## Pseudomonas putida PP_5173 – RND efflux transporter

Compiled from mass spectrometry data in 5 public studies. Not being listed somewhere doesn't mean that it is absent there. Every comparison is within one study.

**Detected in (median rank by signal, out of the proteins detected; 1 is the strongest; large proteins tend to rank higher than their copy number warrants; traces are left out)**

  cultured cells  no. 1100 of 2400 (4 studies, 750 to 1600)

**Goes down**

  L-malate added to D-alanine vs D-alanine alone [engineered Pseudomonas putida KT2440 strain grown in M9 minimal medium]: 3.5x (n=3)

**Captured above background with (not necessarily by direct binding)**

  PQQ2 probe vs native PQQ [Pseudomonas putida KT2440 cells labeled in situ and enriched on streptavidin]: 2.9x (n=4)